**Protein content of mouse brain measured by GeLC-MS spectral counting (rows 1–344 of 3788)**

Whole brain from healthy mice was extracted, separated by SDS-PAGE and digested in gel slices, and the peptides were identified by LC-MS/MS. Proteins are ranked by the number of MS/MS spectra matched to them. The survey covered nine tissues and served as the protein-expression companion to a large phosphorylation atlas.

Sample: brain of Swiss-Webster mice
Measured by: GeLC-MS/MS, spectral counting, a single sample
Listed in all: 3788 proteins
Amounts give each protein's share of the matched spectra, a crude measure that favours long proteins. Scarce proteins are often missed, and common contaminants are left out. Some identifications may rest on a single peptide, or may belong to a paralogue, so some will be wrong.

Tubulin alpha-1A chain (Tuba1a): 1.1%; Cytoplasmic dynein 1 heavy chain 1 (Dync1h1): 0.93%; Microtubule-associated protein 2 (Mtap2): 0.84%; Tubulin beta-2B chain (Tubb2b): 0.79%; Clathrin heavy chain 1 (Cltc): 0.76%; Sodium/potassium-transporting ATPase subunit alpha-3 (Atp1a3): 0.73%; Microtubule-associated protein 1A (Mtap1a): 0.61%; Microtubule-associated protein 1B (Mtap1b): 0.55%; Neural cell adhesion molecule 1 (Ncam1): 0.55%; Creatine kinase B-type (Ckb): 0.54%; Spectrin alpha chain, brain (Spna2): 0.48%; DmX-like protein 2 (Dmxl2): 0.45%; Dihydropyrimidinase-related protein 2 (Dpysl2): 0.41%; Fructose-bisphosphate aldolase A (Aldoa): 0.39%; Plasma membrane calcium-transporting ATPase 2 (Atp2b2): 0.39%; Fatty acid synthase (Fasn): 0.39%; Heat shock protein HSP 90-beta (Hsp90ab1): 0.39%; Actin, cytoplasmic 1 (Actb): 0.38%; similar to Glyceraldehyde-3-phosphate dehydrogenase (Gm3200): 0.38%; Ankyrin-2 (Ank2): 0.37%; Spectrin beta chain, brain 1 (Spnb2): 0.34%; 14-3-3 protein zeta/delta (Ywhaz): 0.33%; Synaptojanin-1 (Synj1): 0.31%; Reticulon-4 (Rtn4): 0.29%.
Ubiquitin-like modifier-activating enzyme 1 (Uba1): 0.29%; Inositol 1,4,5-trisphosphate-gated calcium channel ITPR1 (Itpr1): 0.28%; Heat shock cognate 71 kDa protein (Hspa8): 0.28%; Talin-2 (Tln2): 0.28%; Neurobeachin (Nbea): 0.28%; Tubulin beta-4 chain (Tubb4): 0.27%; Aconitate hydratase, mitochondrial (Aco2): 0.27%; ATP synthase subunit beta, mitochondrial (Atp5b): 0.27%; Synapsin-1 (Syn1): 0.26%; Syntaxin-binding protein 1 (Stxbp1): 0.26%; Microtubule-associated protein 6 (Mtap6): 0.25%; Heat shock protein HSP 90-alpha (Hsp90aa1): 0.25%; Syntaxin-1B (Stx1b): 0.25%; 14-3-3 protein epsilon (Ywhae): 0.25%; Microtubule-actin cross-linking factor 1 (Macf1): 0.24%; Calcium-dependent secretion activator 1 (Cadps): 0.24%; Dynamin-1 (Dnm1): 0.24%; ATP synthase subunit alpha, mitochondrial (Atp5a1): 0.23%; Ryanodine receptor 2 (Ryr2): 0.23%; Gamma-enolase (Eno2): 0.22%; Synapsin-2 (Syn2): 0.22%; V-type proton ATPase catalytic subunit A (Atp6v1a): 0.22%; Sarcoplasmic/endoplasmic reticulum calcium ATPase 2 (Atp2a2): 0.22%; E3 ubiquitin-protein ligase UBR4 (Ubr4): 0.22%.
WD repeat-containing protein 7 (Wdr7): 0.22%; Vesicle-fusing ATPase (Nsf): 0.22%; Ubiquitin carboxyl-terminal hydrolase 9X (Usp9x): 0.21%; Dihydropyrimidinase-related protein 1 (Crmp1): 0.21%; Dynactin subunit 1 (Dctn1): 0.21%; Myosin-10 (Myh10): 0.21%; Pyruvate kinase isozymes M1/M2 (Pkm2): 0.21%; E3 ubiquitin-protein ligase HUWE1 (Huwe1): 0.2%; AP-2 complex subunit beta (Ap2b1): 0.2%; Elongation factor 1-alpha 1 (Eef1a1): 0.2%; Cytoplasmic FMR1-interacting protein 2 (Cyfip2): 0.2%; ADP/ATP translocase 1 (Slc25a4): 0.19%; Prolow-density lipoprotein receptor-related protein 1 (Lrp1): 0.19%; Sodium/potassium-transporting ATPase subunit alpha-2 (Atp1a2): 0.19%; Tenascin-R (Tnr): 0.19%; Putative uncharacterized protein (Hba-a2): 0.19%; Alpha-enolase (LOC100044223): 0.18%; Nck-associated protein 1 (Nckap1): 0.18%; Actin, alpha skeletal muscle (Acta1): 0.18%; Clathrin coat assembly protein AP180 (Snap91): 0.18%; Malate dehydrogenase, mitochondrial (Mdh2): 0.18%; Hemoglobin subunit beta-2 (Hbb-b2): 0.18%; Hemoglobin subunit beta-1 (Hbb-b1): 0.17%; 60 kDa heat shock protein, mitochondrial (Hspd1): 0.17%.
Huntingtin (Htt): 0.17%; Fructose-bisphosphate aldolase C (Aldoc): 0.17%; Elongation factor 2 (Eef2): 0.17%; 37 kDa protein (IPI00123176): 0.17%; 2',3'-cyclic-nucleotide 3'-phosphodiesterase (Cnp): 0.17%; Phosphoglycerate mutase 1 (Pgam1): 0.17%; Putative uncharacterized protein (Spnb3): 0.17%; Excitatory amino acid transporter 1 (Slc1a3): 0.17%; Excitatory amino acid transporter 2 (Slc1a2): 0.17%; Guanine nucleotide-binding protein G(I)/G(S)/G(T) subunit beta-1 (Gnb1): 0.17%; Transitional endoplasmic reticulum ATPase (Vcp): 0.16%; Plectin-1 (Plec1): 0.16%; Myosin-9 (Myh9): 0.16%; Nesprin-1 (Syne1): 0.16%; Triosephosphate isomerase (Tpi1): 0.16%; A-kinase anchor protein 12 (Akap12): 0.16%; ATP-dependent 6-phosphofructokinase, muscle type (Pfkm): 0.16%; Sodium/potassium-transporting ATPase subunit alpha-1 (Atp1a1): 0.16%; Band 4.1-like protein 3 (Epb4.1l3): 0.16%; Synaptosomal-associated protein 25 (Snap25): 0.16%; L-lactate dehydrogenase B chain (Ldhb): 0.16%; Neurochondrin (Ncdn): 0.15%; Plasma membrane calcium-transporting ATPase 1 (Atp2b1): 0.15%; Cullin-associated NEDD8-dissociated protein 1 (Cand1): 0.15%.
ATP-citrate synthase (Acly): 0.15%; Phosphoglycerate kinase 1 (Pgk1): 0.15%; Tenascin (Tnc): 0.15%; Aspartate aminotransferase, mitochondrial (Got2): 0.15%; Rab GDP dissociation inhibitor alpha (Gdi1): 0.15%; Tubulin beta-3 chain (Tubb3): 0.15%; Hexokinase-1 (Hk1): 0.14%; Glycerol-3-phosphate dehydrogenase, mitochondrial (Gpd2): 0.14%; Talin-1 (Tln1): 0.14%; Microtubule-associated protein tau (Mapt): 0.14%; Protein kinase C beta type (Prkcb): 0.14%; Intermembrane lipid transfer protein VPS13C (Vps13c): 0.14%; 14-3-3 protein gamma (Ywhag): 0.14%; AP-3 complex subunit delta-1 (Ap3d1): 0.14%; Synaptic vesicle glycoprotein 2A (Sv2a): 0.14%; Contactin-1 (Cntn1): 0.14%; Heat shock 70 kDa protein 4 (Hspa4): 0.14%; AP-2 complex subunit alpha-1 (Ap2a1): 0.14%; Triple functional domain protein (Trio): 0.14%; Ras-related protein Rab-3A (Rab3a): 0.14%; 1-phosphatidylinositol 4,5-bisphosphate phosphodiesterase beta-1 (Plcb1): 0.14%; Transketolase (Tkt): 0.14%; hypothetical protein LOC269700 isoform 1 (AU042671): 0.14%; Acetyl-CoA carboxylase 1 (Acaca): 0.14%.
Neurofibromin (Nf1): 0.13%; Ras-related protein Rab-3B (Rab3b): 0.13%; Endoplasmin (Hsp90b1): 0.13%; Myelin basic protein (Mbp): 0.13%; ATP-dependent 6-phosphofructokinase, platelet type (Pfkp): 0.13%; Dynamin-1-like protein (Dnm1l): 0.13%; 2-oxoglutarate dehydrogenase complex component E1 (Ogdh): 0.13%; Syntaxin-1A (Stx1a): 0.13%; 14-3-3 protein theta (Ywhaq): 0.13%; Serine/threonine-protein kinase mTOR (Mtor): 0.13%; Cytoskeleton-associated protein 5 (Ckap5): 0.13%; V-type proton ATPase subunit B, brain isoform (Atp6v1b2): 0.13%; Neurofascin (Nfasc): 0.12%; Bifunctional aminoacyl-tRNA synthetase (Eprs): 0.12%; Glutamine synthetase (Glul): 0.12%; Cytosolic acyl coenzyme A thioester hydrolase (Acot7): 0.12%; Malate dehydrogenase, cytoplasmic (Mdh1): 0.12%; D-beta-hydroxybutyrate dehydrogenase, mitochondrial (Bdh1): 0.12%; plasma membrane calcium ATPase 3 (Atp2b3): 0.12%; Phosphatidylinositol 4-kinase alpha (Pi4ka): 0.12%; Protein kinase C gamma type (Prkcc): 0.12%; L-lactate dehydrogenase A chain (Ldha): 0.12%; Reticulon-1 (Rtn1): 0.12%; Guanine nucleotide-binding protein G(o) subunit alpha (Gnao1): 0.12%.
Endoplasmic reticulum chaperone BiP (Hspa5): 0.12%; Stress-70 protein, mitochondrial (Hspa9): 0.12%; Neurocan core protein (Ncan): 0.12%; Succinyl-CoA:3-ketoacid coenzyme A transferase 1, mitochondrial (Oxct1): 0.12%; Dihydropyrimidinase-related protein 3 (Dpysl3): 0.12%; Intermembrane lipid transfer protein VPS13A (Vps13a): 0.12%; Reticulon-3 (Rtn3): 0.12%; Filamin-A (Flna): 0.12%; Dual E2 ubiquitin-conjugating enzyme/E3 ubiquitin-protein ligase BIRC6 (Birc6): 0.12%; Coatomer subunit alpha (Copa): 0.12%; Rab GDP dissociation inhibitor beta (Gdi2): 0.11%; Succinate dehydrogenase [ubiquinone] flavoprotein subunit, mitochondrial (Sdha): 0.11%; Putative uncharacterized protein (Pcx): 0.11%; Glycogen phosphorylase, brain form (Pygb): 0.11%; WD repeat and FYVE domain-containing protein 3 (Wdfy3): 0.11%; Receptor-type tyrosine-protein phosphatase zeta (Ptprz1): 0.11%; Citrate synthase, mitochondrial (Cs): 0.11%; Sacsin (Sacs): 0.11%; Tripeptidyl-peptidase 2 (Tpp2): 0.11%; Aspartate aminotransferase, cytoplasmic (Got1): 0.11%; Calreticulin (Calr): 0.11%; Puromycin-sensitive aminopeptidase (Npepps): 0.11%; Ubiquitin carboxyl-terminal hydrolase 5 (Usp5): 0.1%; Dystonin (Dst): 0.1%.
Peptidyl-prolyl cis-trans isomerase A (Ppia): 0.1%; Hypoxia up-regulated protein 1 (Hyou1): 0.1%; Plexin-A1 (Plxna1): 0.1%; Glutamate dehydrogenase 1, mitochondrial (Glud1): 0.1%; Solute carrier family 12 member 5 (Slc12a5): 0.1%; Creatine kinase U-type, mitochondrial (Ckmt1): 0.1%; Calmodulin-1 (Calm1): 0.1%; Fascin (Fscn1): 0.1%; Elongation factor 1-alpha 2 (Eef1a2): 0.1%; Ubiquitin carboxyl-terminal hydrolase isozyme L1 (Uchl1): 0.1%; Beta-soluble NSF attachment protein (Napb): 0.1%; Cytosolic 10-formyltetrahydrofolate dehydrogenase (Aldh1l1): 0.1%; AP2-associated protein kinase 1 (Aak1): 0.1%; Neural cell adhesion molecule L1 (L1cam): 0.1%; Tubulin beta-5 chain (Tubb5): 0.1%; Protein bassoon (Bsn): 0.1%; MAP kinase-activating death domain protein (Madd): 0.099%; DNA damage-binding protein 1 (Ddb1): 0.098%; 4-aminobutyrate aminotransferase, mitochondrial (Abat): 0.097%; Dynamin-like GTPase OPA1, mitochondrial (Opa1): 0.097%; Leucine-rich PPR motif-containing protein, mitochondrial (Lrpprc): 0.096%; Brefeldin A-inhibited guanine nucleotide-exchange protein 3 (D10Bwg1379e): 0.096%; AHNAK nucleoprotein isoform 1 (Ahnak): 0.096%; Glycogen phosphorylase, muscle form (Pygm): 0.096%.
GCN1 general control of amino-acid synthesis 1-like 1 (Gcn1l1): 0.095%; Synaptotagmin-1 (Syt1): 0.095%; (E3-independent) E2 ubiquitin-conjugating enzyme UBE2O (Ube2o): 0.095%; Heat shock 70 kDa protein 4L (Hspa4l): 0.094%; AP-3 complex subunit beta-2 (Ap3b2): 0.094%; Dihydropyrimidinase-related protein 5 (Dpysl5): 0.094%; Annexin A6 (Anxa6): 0.093%; Calcium-dependent secretion activator 2 (Cadps2): 0.091%; Myotubularin-related protein 5 (Sbf1): 0.091%; Carbonic anhydrase 2 (Car2): 0.091%; Protein piccolo (Pclo): 0.09%; Early endosome antigen 1 (Eea1): 0.089%; Dihydrolipoyl dehydrogenase, mitochondrial (Dld): 0.089%; Protein NDRG2 (Ndrg2): 0.089%; Glucose-6-phosphate isomerase (Gpi1): 0.089%; Oxidation resistance protein 1 (Oxr1): 0.088%; Brevican core protein (Bcan): 0.088%; Kinesin-like protein KIF21A (Kif21a): 0.088%; A-type potassium channel modulatory protein DPP6 (Dpp6): 0.087%; ADP-ribosylation factor 2 (Arf2): 0.087%; Heat shock protein 105 kDa (Hsph1): 0.086%; Myc box-dependent-interacting protein 1 (Bin1): 0.086%; AP-2 complex subunit alpha-2 (Ap2a2): 0.086%; Auxilin (Dnajc6): 0.085%.
Myristoylated alanine-rich C-kinase substrate (Marcks): 0.085%; Ubiquitin-ribosomal protein eL40 fusion protein (Uba52): 0.085%; Rho GDP-dissociation inhibitor 1 (Arhgdia): 0.085%; Erythrocyte protein band 4.1-like 1 (Epb4.1l1): 0.085%; Cytochrome c, somatic (Cycs): 0.083%; 14-3-3 protein eta (Ywhah): 0.082%; Dynamin-3 (Dnm3): 0.082%; Unconventional myosin-XVIIIa (Myo18a): 0.081%; Rho-associated protein kinase 2 (Rock2): 0.081%; Nucleoside diphosphate kinase B (Nme2): 0.081%; Ankyrin-1 (Ank1): 0.081%; Unconventional myosin-Va (Myo5a): 0.081%; Myelin proteolipid protein (Plp1): 0.081%; Sarcoplasmic/endoplasmic reticulum calcium ATPase 1 (Atp2a1): 0.08%; Eukaryotic translation initiation factor 3 subunit A (Eif3a): 0.08%; Pyruvate dehydrogenase E1 component subunit alpha, somatic form, mitochondrial (Pdha1): 0.08%; Phosphatidylethanolamine-binding protein 1 (Pebp1): 0.079%; Plexin-A4 (Plxna4): 0.079%; amylo-1,6-glucosidase, 4-alpha-glucanotransferase (Agl): 0.079%; WD repeat-containing protein 1 (Wdr1): 0.079%; Intersectin-1 (Itsn1): 0.079%; spectrin beta 1 (Spnb1): 0.078%; Neuronal membrane glycoprotein M6-b (Gpm6b): 0.078%; Peroxiredoxin-5, mitochondrial (Prdx5): 0.078%.
Long-chain-fatty-acid--CoA ligase ACSBG1 (Acsbg1): 0.077%; Alpha-adducin (Add1): 0.077%; Protocadherin 1 isoform 2 (Pcdh1): 0.077%; Solute carrier family 25 member 3 (Slc25a3): 0.077%; Long-chain-fatty-acid--CoA ligase 6 (Acsl6): 0.077%; Dihydropyrimidinase-related protein 4 (Dpysl4): 0.077%; NAD-dependent protein deacetylase sirtuin-2 (Sirt2): 0.076%; Peroxiredoxin-2 (Prdx2): 0.076%; golgi autoantigen, golgin subfamily b, macrogolgin 1 (Golgb1): 0.076%; Acetyl-CoA acetyltransferase, mitochondrial (Acat1): 0.076%; Vacuolar protein sorting-associated protein 35 (Vps35): 0.076%; Neural cell adhesion molecule 2 (Ncam2): 0.075%; Importin-5 (Ipo5): 0.075%; Alanyl-tRNA synthetase, cytoplasmic (Aars): 0.075%; Synaptic vesicle glycoprotein 2B (Sv2b): 0.074%; Mitochondrial proton/calcium exchanger protein (Letm1): 0.074%; Glucose 1,6-bisphosphate synthase (Pgm2l1): 0.073%; Neutral alpha-glucosidase AB (Ganab): 0.073%; AP-2 complex subunit mu (Ap2m1): 0.073%; Alpha-soluble NSF attachment protein (Napa): 0.073%; Tumor-related protein (Idh3b): 0.073%; Inorganic pyrophosphatase (Ppa1): 0.073%; 14-3-3 protein beta/alpha (Ywhab): 0.073%; Neuronal cell adhesion molecule (Nrcam): 0.073%.
Protein kinase C and casein kinase substrate in neurons protein 1 (Pacsin1): 0.072%; UDP-glucose:glycoprotein glucosyltransferase 1 (Ugcgl1): 0.072%; Protein furry homolog (Fry): 0.072%; Visinin-like protein 1 (Vsnl1): 0.072%; ES1 protein homolog, mitochondrial (LOC100046684): 0.071%; Serotransferrin (Trf): 0.071%; Annexin A5 (Anxa5): 0.071%; Glutaminase kidney isoform, mitochondrial (Gls): 0.071%; Tubulin alpha-1B chain (Tuba1b): 0.071%; Neurexin-1-alpha (Nrxn1): 0.07%; Fumarate hydratase, mitochondrial (Fh1): 0.07%; Ras-related protein Rab-1A (Rab1): 0.069%; Importin subunit beta-1 (Kpnb1): 0.069%; Isocitrate dehydrogenase [NAD] subunit alpha, mitochondrial (Idh3a): 0.069%; hect (homologous to the E6-AP (UBE3A) carboxyl terminus) domain and RCC1 (CHC1)-like domain (RLD) 1 (Herc1): 0.069%; V-type proton ATPase subunit C 1 (Atp6v1c1): 0.069%; Actin-related protein 2/3 complex subunit 2 (Arpc2): 0.069%; 26S proteasome non-ATPase regulatory subunit 1 (Psmd1): 0.069%; Protein disulfide-isomerase A3 (Pdia3): 0.068%; Isocitrate dehydrogenase [NAD] subunit gamma 1, mitochondrial (Idh3g): 0.068%; LisH domain and HEAT repeat-containing protein KIAA1468 (2310035C23Rik): 0.068%; Dynamin-2 (Dnm2): 0.068%; Kinesin heavy chain isoform 5C (Kif5c): 0.068%; 26S proteasome non-ATPase regulatory subunit 2 (Psmd2): 0.068%.
Alpha-synuclein (Snca): 0.066%; S-formylglutathione hydrolase (Esd): 0.066%; Rab3 GTPase-activating protein non-catalytic subunit (Rab3gap2): 0.066%; Multifunctional protein CAD (Cad): 0.065%; V-type proton ATPase subunit E 1 (Atp6v1e1): 0.065%; oxoglutarate dehydrogenase-like (Ogdhl): 0.065%; V-type proton ATPase 116 kDa subunit a 1 (Atp6v0a1): 0.065%; Kinesin-like protein KIF1A (Kif1a): 0.065%; Phosphatidylinositol transfer protein alpha isoform (Pitpna): 0.065%; Serine/threonine-protein kinase MRCK beta (Cdc42bpb): 0.065%; Valyl-tRNA synthetase (Vars): 0.065%; Rap guanine nucleotide exchange factor 2 (Rapgef2): 0.065%; 4.1G protein (Epb4.1l2): 0.064%; Sodium/calcium exchanger 2 (Slc8a2): 0.064%; Heat shock 70 kDa protein 12A (Hspa12a): 0.064%; Metabotropic glycine receptor (Gpr158): 0.064%; SH3-containing GRB2-like protein 3-interacting protein 1 (Sgip1): 0.064%; Guanine nucleotide-binding protein G(I)/G(S)/G(T) subunit beta-2 (Gnb2): 0.064%; Fatty acid-binding protein, brain (Fabp7): 0.064%; CAP-Gly domain-containing linker protein 1 (Clip1): 0.064%; Ubiquitin carboxyl-terminal hydrolase 24 (Usp24): 0.064%; Cathepsin D (Ctsd): 0.064%; Pyruvate dehydrogenase E1 component subunit beta, mitochondrial (Pdhb): 0.064%; Succinate--CoA ligase [ADP-forming] subunit beta, mitochondrial (Sucla2): 0.064%.
Trifunctional enzyme subunit alpha, mitochondrial (Hadha): 0.064%; G protein-regulated inducer of neurite outgrowth 1 (Gprin1): 0.063%; Disco-interacting protein 2 homolog B (Dip2b): 0.063%; Protein transport protein Sec31A (Sec31a): 0.063%; Serine/threonine-protein phosphatase 2A catalytic subunit beta isoform (Ppp2cb): 0.063%; Plexin-B1 (Plxnb1): 0.063%; Isoaspartyl peptidase/L-asparaginase (Asrgl1): 0.063%; Proteasome subunit alpha type-6 (Psma6): 0.062%; AP-1 complex subunit beta-1 (Ap1b1): 0.062%; Ubiquitin thioesterase OTUB1 (LOC100046081): 0.062%; Neural cell adhesion molecule L1-like protein (Chl1): 0.062%; Calbindin (Calb1): 0.062%; Synaptophysin (Syp): 0.062%; Beta-enolase (Eno3): 0.062%; Beta-synuclein (Sncb): 0.061%; Peroxiredoxin-6 (Prdx6): 0.061%; Importin-7 (Ipo7): 0.061%; Tyrosine-protein phosphatase non-receptor type substrate 1 (Sirpa): 0.061%; Amphiphysin (Amph): 0.061%; cGMP-dependent 3',5'-cyclic phosphodiesterase (Pde2a): 0.061%; Mitogen-activated protein kinase 1 (Mapk1): 0.061%; Sodium/potassium-transporting ATPase subunit beta-1 (Atp1b1): 0.061%; Glucocorticoid receptor DNA-binding factor 1 (Grlf1): 0.061%; Ras-related protein Rab-7a (Rab7): 0.061%.
Vacuolar protein sorting 13D (Vps13d): 0.061%; ATP-dependent 6-phosphofructokinase, liver type (Pfkl): 0.06%; Microtubule-associated protein RP/EB family member 3 (Mapre3): 0.06%; Fatty acid-binding protein 5 (Fabp5): 0.06%; CLIP-associating protein 2 (Clasp2): 0.06%; Brefeldin A-inhibited guanine nucleotide-exchange protein 2 (Arfgef2): 0.06%; S-adenosylhomocysteine hydrolase-like protein 1 (Ahcyl1): 0.06%; Mitochondrial glutamate carrier 1 (Slc25a22): 0.06%.

Tubulins, microtubule-associated proteins (MAP2, MAP1A, MAP1B) and synaptic machinery such as synapsin-1, syntaxin-1B, Munc18-1 (Stxbp1) and dynamin-1 dominate, along with the neuron-specific Na+/K+-ATPase alpha-3 subunit and gamma-enolase. Spectral counts grow with protein length as well as abundance, which helps explain why very large proteins such as cytoplasmic dynein heavy chain rank so high.